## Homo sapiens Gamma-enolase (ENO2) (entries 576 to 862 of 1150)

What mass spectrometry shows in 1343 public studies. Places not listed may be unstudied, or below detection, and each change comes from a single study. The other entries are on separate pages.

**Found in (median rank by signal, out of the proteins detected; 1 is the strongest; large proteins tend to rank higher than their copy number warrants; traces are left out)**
- cholangiocytes — rank 2200 of 7500 (1 study)
- HFF-1 cells (Homo sapiens with Monkeypox virus) — rank 1400 of 3000 (1 study)
- ileum — rank 1600 of 3500 (1 study)
- lung microvascular endothelial cells — rank 1800 of 4600 (1 study)
- CFPAC-1 cells — rank 1200 of 2200 (2 studies, 1100 to 1400)
- occipital artery — rank 1700 of 4200 (1 study)
- KYSE-270 cells — rank 2400 of 8300 (1 study)
- pericytes — rank 2100 of 6500 (1 study)
- HPAC cells — rank 2100 of 6100 (1 study)
- WPMY-1 cells — rank 1500 of 3100 (1 study)
- prostate cancer cells — rank 2400 of 8400 (2 studies, 810 to 4100)
- Panc-1 cells — rank 2100 of 6200 (6 studies, 63 to 2500)
- lung alveoli — rank 1100 of 1700 (1 study)
- UPMM2 cells — rank 1500 of 3000 (1 study)
- A549 cells (Homo sapiens with Human adenovirus C serotype 5) — rank 2000 of 5600 (1 study)
- OCI-AML3 cells — rank 1600 of 3500 (2 studies, 500 to 2700)
- VCaP cells — rank 2100 of 6300 (2 studies, 1900 to 2400)
- epidermis — rank 1400 of 2600 (1 study)
- OE19 cells — rank 1600 of 3200 (1 study)
- PANC-1 and stellate cell co-culture — rank 1300 of 2200 (1 study)
- A549-ACE2 cells — rank 2100 of 5700 (3 studies, 790 to 2200)
- HCCLM3 cells — rank 2100 of 5800 (1 study)
- QBI-293 cells — rank 2300 of 7000 (1 study)
- LS174T cells — rank 1900 of 4700 (2 studies, 1600 to 2200)
- MDA-MB-415 cells — rank 1800 of 4000 (1 study)
- Hs 578T cells — rank 2100 of 5600 (2 studies, 2000 to 2200)
- liver — rank 2000 of 4900 (15 studies, middle half 1200 to 2800)
- pancreatic stroma — rank 2100 of 5300 (1 study)
- NCI-H2030 cells — rank 2300 of 6500 (2 studies, 630 to 3900)
- K562 cells — rank 2200 of 6000 (20 studies, middle half 820 to 2900)
- OPM-2 cells — rank 2600 of 8100 (1 study)
- temporal artery — rank 1800 of 4200 (1 study)
- meibomian gland carcinoma cells — rank 1700 of 3800 (1 study)
- BT-474 cells — rank 2200 of 5800 (4 studies, 83 to 4200)
- LNCaP AI cells — rank 2400 of 6700 (1 study)
- LS180 cells — rank 3000 of 11000 (1 study)
- SW1463 cells — rank 2700 of 8600 (1 study)
- NCI-H1568 cells — rank 2400 of 7200 (1 study)
- bronchial epithelial cells — rank 2000 of 4600 (2 studies, 1800 to 2100)
- fibroblasts (Homo sapiens with Murine respirovirus) — rank 2500 of 7300 (1 study)
- MRC-5 cells (Homo sapiens with Simian adenovirus Y25 with Severe acute respiratory syndrome coronavirus 2) — rank 2200 of 5900 (1 study)
- B cells — rank 2000 of 4900 (2 studies, 960 to 3100)
- SUM159PT cells — rank 2200 of 5600 (4 studies, 1100 to 2800)
- tumor pericytes — rank 2200 of 5600 (1 study)
- HFF-1 cells — rank 2000 of 4700 (4 studies, 1300 to 2900)
- olfactory mucosa — rank 1700 of 3300 (1 study)
- cardiac microtissue — rank 1700 of 3300 (1 study)
- Huh7 cells — rank 2500 of 7400 (9 studies, middle half 1500 to 4000)
- LNCaP-abl cells — rank 1300 of 1900 (1 study)
- MEL202 R625G-DEG cells — rank 2600 of 7900 (1 study)
- LN-229 cells — rank 1600 of 2900 (1 study)
- WM-266-4 cells — rank 1500 of 2500 (1 study)
- H1975 cells — rank 1700 of 3000 (1 study)
- KM12 cells — rank 2300 of 5500 (2 studies, 1300 to 3200)
- HUVEC — rank 2500 of 6500 (5 studies, 390 to 3100)
- SNU-423 cells — rank 2500 of 6600 (1 study)
- bladder cancer cell lines — rank 2100 of 4900 (1 study)
- iPSC-derived endothelial cells — rank 2500 of 6700 (1 study)
- ES-2 cells — rank 2100 of 4800 (1 study)
- DU145 cells — rank 2400 of 6200 (2 studies, 2400 to 2500)
- honeycomb cyst airway — rank 1800 of 3500 (1 study)
- giant cell tumor of bone cells — rank 2600 of 7000 (1 study)
- bone marrow leukemic blasts — rank 1400 of 2200 (1 study)
- kidney organoids — rank 1900 of 3800 (2 studies, 1200 to 2600)
- esophagus — rank 2100 of 4600 (4 studies, 970 to 4200)
- THP-1 macrophages — rank 2300 of 5600 (3 studies, 320 to 4200)
- monocytes (Homo sapiens with Zika virus) — rank 1700 of 2800 (1 study)
- JHOC-5 cells — rank 2600 of 6900 (2 studies, 2200 to 3100)
- urothelial tumoroids — rank 2000 of 3800 (1 study)
- Capan-2 cells — rank 2300 of 4900 (1 study)
- RC-K8 cells — rank 2900 of 7800 (1 study)
- SCaBER cells — rank 2400 of 5400 (1 study)
- kidney tubulointerstitium — rank 2700 of 6800 (1 study)
- osteosarcoma cells — rank 2700 of 7100 (1 study)
- hepatic progenitor cells — rank 1900 of 3400 (1 study)
- NCI-H1975 cells — rank 2900 of 7900 (1 study)
- OVCAR-3 cells — rank 3100 of 8700 (2 studies, 3000 to 3100)
- T47D cells — rank 2100 of 4300 (6 studies, 1400 to 3300)
- LM3 cells — rank 2400 of 5300 (1 study)
- colorectal cancer organoids — rank 2700 of 6400 (1 study)
- colon goblet cells — rank 2700 of 6800 (1 study)
- H4 neuroglioma cells — rank 2000 of 3500 (1 study)
- ECRF24 cells — rank 1900 of 3300 (1 study)
- OECM-1 cells — rank 2700 of 6700 (1 study)
- cultured cancer cells — rank 3100 of 8300 (1 study)
- LS1034 cells — rank 3000 of 7900 (1 study)
- MKN45 cells — rank 1700 of 2400 (1 study)
- Calu-3 cells (Homo sapiens with Severe acute respiratory syndrome coronavirus 2) — rank 2900 of 7400 (4 studies, 1100 to 4400)
- PL-21 cells — rank 2600 of 5700 (1 study)
- 1321N1 cells — rank 3600 of 11000 (1 study)
- spleen — rank 1900 of 3200 (1 study)
- SET-2 cells — rank 2600 of 5900 (1 study)
- A549 cells (Homo sapiens with Simian adenovirus Y25 with Severe acute respiratory syndrome coronavirus 2) — rank 2700 of 6400 (1 study)
- jejunal mucosa — rank 2800 of 6400 (1 study)
- kidney — rank 1900 of 3100 (6 studies, 990 to 4000)
- pelvis — rank 2600 of 5400 (1 study)
- monocytes — rank 1900 of 2800 (1 study)
- KURAMOCHI cells — rank 2500 of 5100 (1 study)
- THP-1 cells — rank 2400 of 4400 (7 studies, 220 to 4100)
- hematopoietic stem cells — rank 2100 of 3500 (1 study)
- pancreatic duct-like organoids — rank 2500 of 5200 (2 studies, 2500 to 2600)
- organotypic epidermis — rank 2900 of 6700 (1 study)
- HMEC-1 cells — rank 2100 of 3300 (1 study)
- HFFF2 cells — rank 2900 of 6700 (1 study)
- adipose-derived stem cells — rank 2000 of 3100 (1 study)
- SEM cells — rank 3300 of 8100 (1 study)
- A-498 cells — rank 3100 of 7400 (1 study)
- blastocyst — rank 2800 of 5800 (1 study)
- MOLT-16 cells — rank 2100 of 3400 (1 study)
- dermal microvascular endothelial cells — rank 3000 of 6700 (2 studies, 1500 to 4500)
- HCC1937 cells — rank 2300 of 4100 (1 study)
- CuFi-5 cells — rank 2300 of 3700 (1 study)
- HT-29 cells — rank 3500 of 8300 (4 studies, 900 to 3900)
- OVSAHO cells — rank 2700 of 5000 (1 study)
- kidney cortex — rank 2600 of 4600 (2 studies, 2100 to 3100)
- HaCaT cells — rank 3500 of 8400 (3 studies, 3300 to 4900)
- ovarian carcinoma — rank 2500 of 4400 (1 study)
- MV4-11 cells — rank 3100 of 6300 (6 studies, 360 to 4700)
- valve interstitial cells — rank 3400 of 7600 (1 study)
- ML-2 cells — rank 2900 of 5800 (1 study)
- pleura — rank 2900 of 5500 (1 study)
- hepatocyte-like cells — rank 2200 of 3300 (1 study)
- colon organoids — rank 2300 of 3300 (3 studies, 690 to 2600)
- HCT-15 cells — rank 3000 of 5900 (2 studies, 2800 to 3300)
- IGROV1 cells — rank 2800 of 5200 (1 study)
- HPAF-II cells — rank 2800 of 4900 (1 study)
- endothelial colony forming cells — rank 3600 of 8300 (1 study)
- limbal epithelial stem cells — rank 2600 of 4100 (1 study)
- OCI-AML5 cells — rank 3100 of 5900 (1 study)
- exocrine pancreas parenchyma — rank 3100 of 5900 (1 study)
- KG-1a cells — rank 3200 of 6000 (1 study)
- CHME3 cells — rank 2500 of 3800 (1 study)
- HaCaT cells (Homo sapiens with Human alphaherpesvirus 1) — rank 3200 of 5800 (1 study)
- OV231 cells — rank 3500 of 7200 (1 study)
- head and neck squamous cell carcinoma tumor — rank 4000 of 9200 (1 study)
- MCF7 and T47D cells — rank 3600 of 7400 (1 study)
- U1 cells (Homo sapiens with Human immunodeficiency virus 1) — rank 3400 of 6400 (1 study)
- T2 cells — rank 2900 of 4700 (1 study)
- endothelial cells — rank 2800 of 4300 (1 study)
- Calu-3 cells — rank 3600 of 7400 (2 studies, 2400 to 4900)
- KBM-7 cells — rank 3700 of 7500 (1 study)
- NIH:OVCAR-3 cells — rank 3000 of 4900 (1 study)
- iPSC-derived cardioids — rank 2900 of 4600 (1 study)
- Hep3B2.1-7 cells — rank 3500 of 6600 (1 study)
- proximal tubular epithelial cells — rank 3500 of 6400 (1 study)
- NB4 cells — rank 3100 of 4900 (2 studies, 2500 to 3600)
- U-937 cells — rank 3300 of 5800 (5 studies, 160 to 4200)
- skin tumor — rank 3600 of 6500 (1 study)
- synovial membrane — rank 3700 of 7000 (1 study)
- MM6 cells — rank 3400 of 5900 (1 study)
- HBEC3-KT cells — rank 3000 of 4600 (1 study)
- SK-BR-3 cells — rank 3400 of 5600 (1 study)
- GP2d cells — rank 3600 of 6200 (1 study)
- UM-UC-3 cells — rank 3300 of 5200 (1 study)
- 1BR3-hTERT cells — rank 3900 of 7400 (1 study)
- Caco-2 cells (Homo sapiens with Severe acute respiratory syndrome coronavirus 2) — rank 3600 of 6300 (2 studies, 3000 to 4300)
- UT-7 cells — rank 3500 of 5900 (1 study)
- 143B cells — rank 3100 of 4500 (1 study)
- BT-20 cells — rank 3600 of 6000 (2 studies, 2300 to 4900)
- urothelial cells (Homo sapiens with BK polyomavirus) — rank 4000 of 7500 (1 study)
- induced hepatocytes — rank 3600 of 5900 (1 study)
- MDA-MB-468 cells — rank 3700 of 6200 (4 studies, 220 to 4700)
- skin organoid epidermis — rank 4000 of 7100 (1 study)
- mammary xenograft tumor (Homo sapiens with Mus musculus) — rank 4300 of 8100 (1 study)
- KG-1 cells — rank 3700 of 6000 (1 study)
- urothelial cells — rank 4200 of 7500 (1 study)
- PLB-985 cells — rank 3700 of 5900 (1 study)
- SKM-1 cells — rank 3800 of 6000 (1 study)
- peripheral blood leukemia cells — rank 3700 of 5800 (1 study)
- MOLM-13 cells — rank 4300 of 7600 (2 studies, 3400 to 5200)
- PEO1 cells — rank 3900 of 6300 (1 study)
- Huh7 cells (Homo sapiens with SARS coronavirus) — rank 4100 of 6500 (1 study)
- THP-1 macrophages (Homo sapiens with Vaccinia virus) — rank 4400 of 7200 (1 study)
- EOL-1 cells — rank 3900 of 5900 (1 study)
- Kasumi-1 cells — rank 4000 of 5900 (1 study)
- mesangial cells — rank 4300 of 6800 (1 study)
- EA.hy926 cells — rank 4700 of 7900 (2 studies, 4500 to 4900)
- Mono-Mac-6 cells — rank 4100 of 6000 (1 study)
- jejunal enterocytes — rank 4300 of 6200 (1 study)
- Flp-In T-REx 293 cells — rank 5500 of 8300 (1 study)

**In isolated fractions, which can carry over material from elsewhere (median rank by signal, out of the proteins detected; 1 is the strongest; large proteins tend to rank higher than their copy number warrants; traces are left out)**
- retina, RIPA buffer extract — rank 5 of 4600 (1 study)
- retina, lysis buffer extract — rank 6 of 4400 (1 study)
- hippocampus, lysis buffer extract — rank 9 of 4300 (1 study)
- Brodmann area 39 cortex, sarkosyl-insoluble fraction — rank 11 of 1200 (1 study)
- frontal cortex, aggregate-depleted supernatant — rank 17 of 1500 (1 study)
- cingulate gyrus, sarkosyl-insoluble fraction — rank 15 of 1100 (1 study)
- brain, extracellular vesicles — rank 22 of 2400 (2 studies, 13 to 32)
- white matter, extracellular vesicles — rank 29 of 3500 (1 study)
- iPSC-derived motor neurons, synaptosomes — rank 36 of 3300 (1 study)
- frontal cortex, high-speed pellet — rank 23 of 1100 (1 study)
- brain, total lysate — rank 32 of 1100 (1 study)
- retina, extracellular vesicles — rank 36 of 1300 (1 study)
- substantia nigra, neuromelanin granules — rank 43 of 1800 (1 study)
- angular gyrus, Sarkosyl-soluble fraction — rank 75 of 4000 (1 study)
- frontal cortex, sarkosyl-insoluble fraction — rank 47 of 1400 (2 studies, 8 to 86)
- fetal cortex cerebroids, cellular CHAPS-soluble fraction — rank 73 of 2700 (1 study)
- substantia nigra pars compacta, neuromelanin granules — rank 56 of 1200 (1 study)
- middle frontal gyrus, membranes — rank 72 of 1700 (1 study)
- MHCCLM3 cells, extracellular vesicles — rank 68 of 1500 (1 study)
- prefrontal cortex, large extracellular vesicles — rank 59 of 1100 (1 study)
- caudate nucleus, extracellular vesicles — rank 55 of 840 (1 study)
- cerebral cortex, synaptoneurosomes — rank 150 of 5400 (1 study)
- prefrontal cortex, extracellular vesicles — rank 62 of 820 (1 study)
- brain, sarkosyl-insoluble fraction — rank 110 of 2500 (1 study)
- spinal cord, synaptoneurosomes — rank 170 of 5500 (1 study)
- DiFi cells, supermeres — rank 87 of 1100 (2 studies, 45 to 130)
- NCI-H2081 cells, culture medium — rank 100 of 1400 (1 study)
- H69AR cells, membranes — rank 77 of 830 (1 study)
- cerebral cortex, synaptosomes — rank 85 of 840 (1 study)
- liver, mitochondria — rank 66 of 480 (1 study)
- neuroblastoma tumoroids, culture medium — rank 120 of 1200 (1 study)
- RKO cells, culture medium — rank 160 of 2200 (1 study)
- liver, RIPA-soluble fraction — rank 180 of 2200 (1 study)
- hippocampus, extracellular vesicles — rank 110 of 870 (1 study)
- brain white matter, myelin — rank 270 of 4600 (1 study)
- tumoroids, culture medium — rank 120 of 760 (1 study)
- hippocampus, RIPA buffer extract — rank 270 of 4200 (1 study)
- N/TERT keratinocytes, culture medium — rank 120 of 740 (1 study)
- cerebral organoids, extracellular vesicles — rank 160 of 1300 (1 study)
- HepG2 cells, culture medium — rank 150 of 1100 (1 study)
- BJ fibroblasts, protein aggregates — rank 190 of 1500 (1 study)
- NB-EBC1 cells, plasma membrane — rank 360 of 5000 (1 study)
- SW480 cells, culture medium — rank 310 of 3700 (2 studies, 210 to 410)
- Jurkat cells, extracellular vesicles — rank 300 of 3100 (2 studies, 290 to 300)
- MDA-MB-231 cells, cytosol — rank 360 of 4200 (1 study)
- spinal cord, insoluble fraction — rank 160 of 690 (1 study)
- MHCC97L cells, extracellular vesicles — rank 230 of 1500 (1 study)
- LNCaP cells, extracellular vesicles — rank 380 of 3800 (1 study)
- blood, depleted of abundant proteins — rank 170 of 710 (1 study)
- aorta, anion exchange early peak — rank 220 of 1200 (1 study)
- colorectal cancer cell lines, culture medium — rank 410 of 4100 (1 study)
- vascular smooth muscle cells, extracellular vesicles — rank 410 of 3900 (1 study)
- substantia nigra, synaptosomes — rank 220 of 1100 (1 study)
- MDA-MB-231 cells, culture medium — rank 330 of 2300 (4 studies, 120 to 640)
- HEK293F cells, cytoplasm — rank 510 of 5700 (1 study)
- prefrontal cortex, small extracellular vesicles — rank 150 of 510 (1 study)
- HEK293 cells, cytosol — rank 400 of 3500 (1 study)
- HCC4018 cells, culture medium — rank 260 of 1500 (1 study)
- MIA PaCa-2 cells, culture medium — rank 360 of 2600 (2 studies, 350 to 380)
- aorta, anion exchange late peak — rank 250 of 1200 (1 study)
- fibroblasts, cytosol — rank 570 of 6100 (1 study)
- Kelly cells, culture medium — rank 190 of 690 (1 study)
- NB-19 cells, culture medium — rank 200 of 750 (1 study)
- LoVo cells, culture medium — rank 340 of 2100 (1 study)
- NBL-S cells, plasma membrane — rank 520 of 4800 (1 study)
- glioblastoma cells, culture medium — rank 360 of 2300 (2 studies, 160 to 560)
- engineered vascular tissue, ECM-enriched extract (guanidine) — rank 680 of 7800 (1 study)
- fibroblasts, cytosol (Homo sapiens with Murine respirovirus) — rank 600 of 5900 (1 study)
- HCT116 cells, culture medium — rank 380 of 2400 (2 studies, 290 to 470)
- iPSC-derived astrocytes, culture medium — rank 440 of 3100 (1 study)
- HBEC34-KT cells, culture medium — rank 290 of 1400 (1 study)
- brain, extracellular matrix — rank 280 of 1200 (1 study)
- HPDE cells, culture medium — rank 350 of 2000 (1 study)
- engineered vascular tissue, soluble extract — rank 720 of 8100 (1 study)
- THP-1 macrophages, culture medium — rank 280 of 1200 (1 study)
- LS1034 cells, culture medium — rank 620 of 5700 (1 study)
- PC-3 cells, extracellular vesicles — rank 490 of 3600 (1 study)
- IMR-90 cells, soluble fraction — rank 700 of 7100 (1 study)
- iPSC-derived astrocytes, extracellular vesicles — rank 510 of 3600 (1 study)
- retinal pigment epithelium, mitochondria-enriched fraction — rank 550 of 4100 (1 study)
- A549 cells, culture medium — rank 330 of 1400 (1 study)
- aorta, whole extract — rank 400 of 2000 (1 study)
- angular gyrus, sarkosyl-insoluble fraction — rank 780 of 7500 (1 study)
- Caco-2 cells, culture medium — rank 420 of 2200 (1 study)
- MDA-MB-231 cells, extracellular vesicles — rank 420 of 2100 (1 study)
- apoptotic bodies, extracellular vesicles — rank 440 of 2200 (1 study)
- HUVEC, culture medium — rank 530 of 3100 (1 study)
- HEK293 cells, soluble fraction — rank 640 of 4300 (1 study)
- neuroblastoma xenograft, plasma membrane — rank 660 of 4300 (1 study)
- cerebrospinal fluid, bead-enriched fraction — rank 400 of 1500 (1 study)
- fetal cortex cerebroids, soluble ECM fraction — rank 570 of 2800 (1 study)
- naive pluripotent stem cells, chromatin — rank 810 of 5600 (1 study)
- NLF cells, plasma membrane — rank 730 of 4300 (1 study)
- HS-5 cells, culture medium — rank 490 of 1900 (1 study)
- iPSC-derived astrocytes, extracellular vesicles (Homo sapiens with JC polyomavirus) — rank 680 of 3600 (1 study)
- PANC-1 cells, culture medium — rank 600 of 2800 (1 study)
- SK-N-BE(2)-C cells, plasma membrane — rank 820 of 4900 (1 study)
- LoVo cells, extracellular vesicles — rank 520 of 2000 (1 study)
- HCT116 cells, cytoplasm — rank 650 of 3000 (2 studies, 390 to 900)
- HEK293F cells, cytosol — rank 640 of 2900 (1 study)
- HT-29 cells, culture medium — rank 590 of 2200 (1 study)
- platelets, secretome — rank 560 of 1900 (1 study)
- SH-SY5Y cells, mitochondria — rank 710 of 3000 (1 study)
- SU-DHL-5 cells, chromatin — rank 770 of 3400 (1 study)
- nasal epithelial cells, mucus — rank 840 of 4000 (1 study)
- cancer-associated fibroblasts, culture medium — rank 850 of 4100 (1 study)
- MIA PaCa-2 cells, soluble fraction — rank 590 of 2000 (1 study)